prss59.1 – trypsin in Danio rerio [F1R894]

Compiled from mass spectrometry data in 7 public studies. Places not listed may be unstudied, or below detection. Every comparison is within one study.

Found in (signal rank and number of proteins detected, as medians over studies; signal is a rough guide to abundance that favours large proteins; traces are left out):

testis  rank 50 of 1100 (1 study)
gastrointestinal tract  rank 120 of 1700 (1 study)
embryo  rank 350 of 1500 (1 study)
sperm  rank 2000 of 4700 (1 study)
liver  rank 2900 of 5200 (1 study)
atrium  rank 3100 of 5300 (1 study)
larva  rank 4000 of 6000 (1 study)

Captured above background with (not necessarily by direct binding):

AHA-labeled (4 mM, 48 h) vs unlabeled control, in BONCAT (DBCO-agarose click) pull-downs from whole zebrafish larvae: 32× (n=3)